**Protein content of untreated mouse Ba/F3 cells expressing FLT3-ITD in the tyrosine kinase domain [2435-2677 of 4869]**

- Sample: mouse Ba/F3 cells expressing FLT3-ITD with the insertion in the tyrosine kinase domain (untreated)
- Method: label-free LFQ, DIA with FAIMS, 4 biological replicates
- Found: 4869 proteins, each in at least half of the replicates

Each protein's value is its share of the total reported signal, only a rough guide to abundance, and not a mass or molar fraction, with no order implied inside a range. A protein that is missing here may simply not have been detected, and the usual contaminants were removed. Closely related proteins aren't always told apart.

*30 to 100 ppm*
sn-1-specific diacylglycerol lipase ABHD11 (Abhd11) [Q8K4F5]; Golgi resident protein GCP60 (Acbd3) [Q8BMP6]; Acyl-coenzyme A thioesterase 11 (Acot11) [Q8VHQ9]; Peroxisomal acyl-coenzyme A oxidase 1 (Acox1) [Q9R0H0]; Fatty acid CoA ligase Acsl3 (Acsl3) [Q9CZW4]; Actin-related protein 10 (Actr10) [Q9QZB7]; Disintegrin and metalloproteinase domain-containing protein 17 (Adam17) [Q9Z0F8]; Adhesion G-protein coupled receptor G1 (Adgrg1) [Q8K209]; ADP-ribosylhydrolase ARH3 (Adprs) [Q8CG72]; Mitochondrial inner membrane m-AAA protease component AFG3L1 (Afg3l1) [Q920A7]; Interferon-inducible protein AIM2 (Aim2) [Q91VJ1]; Adenylate kinase isoenzyme 6 (Ak6) [Q8VCP8]; Methylmalonate-semialdehyde/malonate-semialdehyde dehydrogenase [acylating], mitochondrial (Aldh6a1) [Q9EQ20]; Anaphase-promoting complex subunit 7 (Anapc7) [Q9WVM3]; Anoctamin-6 (Ano6) [Q6P9J9]; AP-2 complex subunit sigma (Ap2s1) [P62743].
AP-3 complex subunit sigma-1 (Ap3s1) [Q9DCR2]; Apolipoprotein B receptor (Apobr) [Q8VBT6]; MICOS complex subunit Mic27 (Apool) [Q78IK4]; DCC-interacting protein 13-alpha (Appl1) [Q8K3H0]; Rho GTPase-activating protein 6 (Arhgap6) [O54834]; Arylsulfatase A (Arsa) [P50428]; Histone chaperone ASF1A (Asf1a) [Q9CQE6]; Tether containing UBX domain for GLUT4 (Aspscr1) [Q8VBT9]; ATPase family, AAA domain containing 2B (Atad2b) [E9Q166]; Autophagy-related protein 2 homolog B (Atg2b) [Q80XK6]; Ubiquitin-like modifier-activating enzyme ATG7 (Atg7) [Q9D906]; Phospholipid-transporting ATPase IF (Atp11b) [Q6DFW5]; Plasma membrane calcium-transporting ATPase 1 (Atp2b1) [G5E829]; BRISC and BRCA1-A complex member 2 (Babam2) [Q8K3W0]; Bromodomain-containing protein 7 (Brd7) [O88665]; Protein BUD31 homolog (Bud31) [Q6PGH1].
Calcium/calmodulin-dependent protein kinase type II subunit gamma (Camk2g) [Q923T9]; Coiled-coil domain-containing protein 50 (Ccdc50) [Q810U5]; Cyclin-K (Ccnk) [O88874]; Pre-mRNA-processing factor 17 (Cdc40) [Q9DC48]; Cyclin-dependent kinase 13 (Cdk13) [Q69ZA1]; Centrosomal protein of 170 kDa (Cep170) [Q6A065]; Properdin (Cfp) [P11680]; Charged multivesicular body protein 1a (Chmp1a) [Q921W0]; Cyclin-dependent kinases regulatory subunit 1 (Cks1b) [P61025]; Mitochondrial disaggregase (Clpb) [Q60649]; CCR4-NOT transcription complex subunit 3 (Cnot3) [Q8K0V4]; Conserved oligomeric Golgi complex subunit 5 (Cog5) [Q8C0L8]; COMM domain-containing protein 3 (Commd3) [Q63829]; COMM domain-containing protein 4 (Commd4) [Q9CQ02]; 2-methoxy-6-polyprenyl-1,4-benzoquinol methylase, mitochondrial (Coq5) [Q9CXI0]; Ubiquinone biosynthesis protein COQ9, mitochondrial (Coq9) [Q8K1Z0].
Carnitine O-palmitoyltransferase 1, liver isoform (Cpt1a) [P97742]; CWF19-like protein 1 (Cwf19l1) [Q8CI33]; Cytoplasmic FMR1-interacting protein 1 (Cyfip1) [Q7TMB8]; DDB1- and CUL4-associated factor 8 (Dcaf8) [Q8N7N5]; DDB1 and CUL4 associated factor 8 like (Dcaf8l) [A2AHY8]; DCN1-like protein 5 (Dcun1d5) [Q9CXV9]; Probable ATP-dependent RNA helicase DDX20 (Ddx20) [Q9JJY4]; Pre-mRNA-splicing factor ATP-dependent RNA helicase DHX16 (Dhx16) [G3X8X0]; DnaJ homolog subfamily C member 10 (Dnajc10) [Q9DC23]; Dual specificity protein phosphatase 3 (Dusp3) [Q9D7X3]; Histone-lysine N-methyltransferase EHMT1 (Ehmt1) [Q5DW34]; Elongin-A (Eloa) [Q8CB77]; Beta-enolase (Eno3) [P21550]; Mammalian ependymin-related protein 1 (Epdr1) [Q99M71]; Erbin (Erbin) [Q80TH2]; ELKS/Rab6-interacting/CAST family member 1 (Erc1) [Q99MI1].
General transcription and DNA repair factor IIH helicase/translocase subunit XPB (Ercc3) [P49135]; Electron transfer flavoprotein-ubiquinone oxidoreductase, mitochondrial (Etfdh) [Q921G7]; Exocyst complex component 1 (Exoc1) [Q8R3S6]; Exocyst complex component 4 (Exoc4) [O35382]; Exocyst complex component 7 (Exoc7) [O35250]; Exocyst complex component 8 (Exoc8) [Q6PGF7]; Exosome complex component RRP40 (Exosc3) [Q7TQK4]; Histone-lysine N-methyltransferase EZH2 (Ezh2) [Q61188]; FAS-associated factor 1 (Faf1) [P54731]; Fas apoptotic inhibitory molecule 1 (Faim) [Q9WUD8]; Four and a half LIM domains protein 3 (Fhl3) [Q9R059]; Acidic fibroblast growth factor intracellular-binding protein (Fibp) [Q9JI19]; Forkhead box protein P1 (Foxp1) [P58462]; Polypeptide N-acetylgalactosaminyltransferase 1 (Galnt1) [O08912]; ARF GTPase-activating protein GIT1 (Git1) [Q68FF6]; Mannose-1-phosphate guanylyltransferase catalytic subunit beta (Gmppb) [Q8BTZ7].
GMP reductase 2 (Gmpr2) [Q99L27]; Golgin subfamily A member 3 (Golga3) [P55937]; Golgi membrane protein 1 (Golm1) [Q91XA2]; Golgi-associated PDZ and coiled-coil motif-containing protein (Gopc) [Q8BH60]; Gasdermin-D (Gsdmd) [Q9D8T2]; General transcription factor IIE subunit 2 (Gtf2e2) [Q9D902]; Glycogenin-1 (Gyg1) [V9GX26]; Histone deacetylase 3 (Hdac3) [O88895]; 5'-deoxynucleotidase HDDC2 (Hddc2) [Q3SXD3]; HEAT repeat-containing protein 6 (Heatr6) [Q6P1G0]; Hepatocyte growth factor-regulated tyrosine kinase substrate (Hgs) [Q99LI8]; NF-kappa-B essential modulator (Ikbkg) [O88522]; Integrator complex subunit 2 (Ints2) [Q80UK8]; Integrator complex subunit 5 (Ints5) [Q8CHT3]; Integrator complex subunit 6 (Ints6) [Q6PCM2]; Integral membrane protein 2B (Itm2b) [O89051].
Lysine-specific demethylase 5B (Kdm5b) [Q80Y84]; 3-ketodihydrosphingosine reductase (Kdsr) [Q6GV12]; Kinesin-like protein (Kifc5b) [E9PUA5]; Kinesin light chain 1 (Klc1) [O88447]; Kinetochore-associated protein 1 (Kntc1) [Q8C3Y4]; Importin subunit alpha-3 (Kpna4) [O35343]; Ribosomal biogenesis protein LAS1L (Las1l) [A2BE28]; LIM domain and actin-binding protein 1 (Lima1) [Q9ERG0]; Protein LSM12 (Lsm12) [Q9D0R8]; Alpha-mannosidase 2 (Man2a1) [P27046]; Beta-mannosidase (Manba) [Q8K2I4]; Malignant T-cell-amplified sequence 1 (Mcts1) [Q9DB27]; Mediator of RNA polymerase II transcription subunit 1 (Med1) [Q925J9]; tRNA N(3)-cytidine methyltransferase METTL2 (Mettl2) [Q8BMK1]; N(6)-adenosine-methyltransferase catalytic subunit METTL3 (Mettl3) [Q8C3P7]; Protein MON2 homolog (Mon2) [Q80TL7].
3-mercaptopyruvate sulfurtransferase (Mpst) [Q99J99]; MORF4 family-associated protein 1 (Mrfap1) [Q9CQL7]; Large ribosomal subunit protein mL39 (Mrpl39) [Q9JKF7]; Small ribosomal subunit protein uS2m (Mrps2) [Q924T2]; Small ribosomal subunit protein mS27 (Mrps27) [Q8BK72]; Small ribosomal subunit protein mS35 (Mrps35) [Q8BJZ4]; DNA mismatch repair protein Msh3 (Msh3) [P13705]; Metastasis-associated protein MTA3 (Mta3) [Q924K8]; Mitochondrial amidoxime reducing component 2 (Mtarc2) [Q922Q1]; Mitochondrial carrier homolog 1 (Mtch1) [Q791T5]; Serine/threonine-protein kinase mTOR (Mtor) [Q9JLN9]; Myelin expression factor 2 (Myef2) [Q8C854]; Myosin light chain kinase, smooth muscle (Mylk) [Q6PDN3]; Condensin-2 complex subunit D3 (Ncapd3) [Q6ZQK0]; Nuclear cap-binding protein subunit 2 (Ncbp2) [Q9CQ49]; Transcriptional repressor NF-X1 (Nfx1) [B1AY10].
Na(+)/H(+) exchange regulatory cofactor NHE-RF2 (Nherf2) [Q9JHL1]; 60S ribosomal export protein NMD3 (Nmd3) [Q99L48]; Ribosome biogenesis protein NOP53 (Nop53) [Q8BK35]; Ribosome biogenesis protein NSA2 homolog (Nsa2) [Q9CR47]; FMR1-interacting protein NUFIP2 (Nufip2) [Q5F2E7]; Origin recognition complex subunit 5 (Orc5) [Q9WUV0]; tRNA N6-adenosine threonylcarbamoyltransferase (Osgep) [Q8BWU5]; Polyadenylate-binding protein-interacting protein 2 (Paip2) [Q9D6V8]; Lymphokine-activated killer T-cell-originated protein kinase (Pbk) [Q9JJ78]; Pre-mRNA cleavage complex 2 protein Pcf11 (Pcf11) [G3X9Z4]; Retinal rod rhodopsin-sensitive cGMP 3',5'-cyclic phosphodiesterase subunit delta (Pde6d) [O55057]; Pyruvate dehydrogenase protein X component, mitochondrial (Pdhx) [Q8BKZ9]; Protein disulfide-isomerase A5 (Pdia5) [Q921X9]; Peflin (Pef1) [Q8BFY6]; PH-interacting protein (Phip) [Q8VDD9]; GPI-anchor transamidase (Pigk) [Q9CXY9].
PITH domain-containing protein 1 (Pithd1) [Q8BWR2]; Serine/threonine-protein kinase PLK1 (Plk1) [Q07832]; Phosphomannomutase 2 (Pmm2) [Q9Z2M7]; Phosphomevalonate kinase (Pmvk) [Q9D1G2]; DNA polymerase beta (Polb) [Q8K409]; DNA polymerase epsilon catalytic subunit A (Pole) [Q9WVF7]; DNA-directed RNA polymerase II subunit RPB7 (Polr2g) [P62488]; Processing of precursor 1, ribonuclease P/MRP family, (S. cerevisiae) (Pop1) [Q9D4G5]; Peptidyl-prolyl cis-trans isomerase E (Ppie) [Q9QZH3]; Peptidyl-prolyl cis-trans isomerase-like 4 (Ppil4) [Q9CXG3]; E3 ubiquitin-protein ligase PPP1R11 (Ppp1r11) [Q8K1L5]; Serine/threonine-protein phosphatase 2A 56 kDa regulatory subunit alpha isoform (Ppp2r5a) [Q6PD03]; Serine/threonine-protein phosphatase 6 regulatory subunit 1 (Ppp6r1) [Q7TSI3]; Protein regulator of cytokinesis 1 (Prc1) [Q99K43]; Protein kinase C alpha type (Prkca) [P20444]; Serine/threonine-protein kinase D2 (Prkd2) [Q8BZ03].
Prolyl-tRNA synthetase associated domain-containing protein 1 (Prorsd1) [Q9D820]; Protein PRRC1 (Prrc1) [Q3UPH1]; Transcriptional regulator protein Pur-beta (Purb) [O35295]; Pseudouridylate synthase 1 homolog (Pus1) [Q9WU56]; Partner of Y14 and mago (Pym1) [Q8CHP5]; Ras-related protein Rab-1B (Rab1b) [Q9D1G1]; Ras GTPase-activating protein 1 (Rasa1) [E9PYG6]; Ras association domain-containing protein 2 (Rassf2) [Q8BMS9]; Reticulocalbin-2 (Rcn2) [Q8BP92]; RNA exonuclease 4 (Rexo4) [Q6PAQ4]; Mitochondrial Rho GTPase 1 (Rhot1) [Q8BG51]; 2-5A-dependent ribonuclease (Rnasel) [Q05921]; Ribonuclease T2 (Rnaset2) [Q9CQ01]; E3 ubiquitin-protein ligase BRE1A (Rnf20) [Q5DTM8]; Ribosome production factor 1 (Rpf1) [Q7TND5]; Ribonuclease P protein subunit p30 (Rpp30) [O88796].
Ribosomal protein S6 kinase alpha-4 (Rps6ka4) [Q9Z2B9]; Ras-related GTP-binding protein C (Rragc) [Q99K70]; RRP15-like protein (Rrp15) [Q9CYX7]; Runt-related transcription factor 3 (Runx3) [Q64131]; RWD domain-containing protein 4 (Rwdd4) [Q9CPR1]; Protein SAAL1 (Saal1) [Q9D2C2]; Myotubularin-related protein 5 (Sbf1) [Q6ZPE2]; Secretory carrier-associated membrane protein 2 (Scamp2) [Q9ERN0]; SCY1-like protein 2 (Scyl2) [G5E8J9]; Selenide, water dikinase 2 (Sephs2) [P97364]; O-phosphoseryl-tRNA(Sec) selenium transferase (Sepsecs) [Q6P6M7]; Small EDRK-rich factor 2 (Serf2) [P84102]; Histone-lysine N-methyltransferase SETD7 (Setd7) [Q8VHL1]; Splicing factor, suppressor of white-apricot homolog (Sfswap) [Q3USH5]; Sigma non-opioid intracellular receptor 1 (Sigmar1) [O55242]; Zinc transporter ZIP10 (Slc39a10) [Q6P5F6].
Ribosome biogenesis protein SLX9 homolog (Slx9) [P58468]; Survival of motor neuron-related-splicing factor 30 (Smndc1) [Q8BGT7]; Sorting nexin-12 (Snx12) [O70493]; C-Jun-amino-terminal kinase-interacting protein 4 (Spag9) [Q58A65]; Kinetochore protein Spc24 (Spc24) [Q9D083]; Osteopontin (Spp1) [P10923]; Signal transducer and transcription activator 6 (Stat6) [P52633]; Serine/threonine-protein kinase 38 (Stk38) [Q91VJ4]; Striatin-interacting protein 1 (Strip1) [Q8C079]; Surfeit locus protein 4 (Surf4) [Q64310]; TGF-beta-activated kinase 1 and MAP3K7-binding protein 1 (Tab1) [Q8CF89]; Mitochondrial import inner membrane translocase subunit Tim10 (Timm10) [P62073]; Mitochondrial import inner membrane translocase subunit Tim29 (Timm29) [Q8BGX2]; Transmembrane emp24 domain-containing protein 4 (Tmed4) [Q8R1V4]; Transmembrane protein 263 (Tmem263) [Q9DAM7]; Thioredoxin-related transmembrane protein 1 (Tmx1) [Q8VBT0].
Thioredoxin-related transmembrane protein 2 (Tmx2) [Q9D710]; Tumor necrosis factor alpha-induced protein 8 (Tnfaip8) [Q921Z5]; Tumor necrosis factor alpha-induced protein 8-like protein 2 (Tnfaip8l2) [Q9D8Y7]; EKC/KEOPS complex subunit Tp53rkb (Tp53rkb) [Q99PW4]; Tumor protein D52 (Tpd52) [Q62393]; Tropomyosin alpha-4 chain (Tpm4) [Q6IRU2]; Trafficking protein particle complex subunit 11 (Trappc11) [B2RXC1]; Trafficking protein particle complex subunit 3 (Trappc3) [O55013]; E3 ubiquitin-protein ligase TRIM33 (Trim33) [Q99PP7]; Thyroid hormone receptor interactor 11 (Trip11) [E9Q512]; tRNA (adenine(58)-N(1))-methyltransferase non-catalytic subunit TRM6 (Trmt6) [Q8CE96]; Transient receptor potential cation channel subfamily V member 2 (Trpv2) [Q9WTR1]; Thioredoxin, mitochondrial (Txn2) [P97493]; Thioredoxin-like protein 4A (Txnl4a) [P83877]; Thioredoxin reductase 2, mitochondrial (Txnrd2) [Q9JLT4]; Ubiquitin-conjugating enzyme E2 G2 (Ube2g2) [P60605].
Ubiquitin-conjugating enzyme E2 S (Ube2s) [Q921J4]; Ubiquitin-like protein 4A (Ubl4a) [P21126]; E3 ubiquitin-protein ligase UBR1 (Ubr1) [O70481]; Uridine-cytidine kinase 1 (Uck1) [P52623]; Ubiquitin recognition factor in ER-associated degradation protein 1 (Ufd1) [P70362]; URB2 ribosome biogenesis 2 homolog (S. cerevisiae) (Urb2) [E9Q7L1]; Ubiquitin carboxyl-terminal hydrolase 25 (Usp25) [P57080]; Something about silencing protein 10 (Utp3) [Q9JI13]; Vacuolar protein sorting-associated protein 16 homolog (Vps16) [Q920Q4]; Vam6/Vps39-like protein (Vps39) [Q8R5L3]; Vacuolar protein sorting-associated protein 41 homolog (Vps41) [Q5KU39]; pre-mRNA 3' end processing protein WDR33 (Wdr33) [Q8K4P0]; ATP-dependent zinc metalloprotease YME1L1 (Yme1l1) [O88967]; YTH domain-containing protein 1 (Ythdc1) [E9Q5K9]; YTH domain-containing family protein 1 (Ythdf1) [P59326]; Protein archease (Zbtb8os) [Q505B7].
Zinc finger CCCH domain-containing protein 18 (Zc3h18) [Q0P678]; Zinc finger CCHC domain-containing protein 8 (Zcchc8) [Q9CYA6]; Cytoplasmic 60S subunit biogenesis factor ZNF622 (Znf622) [Q91VY9].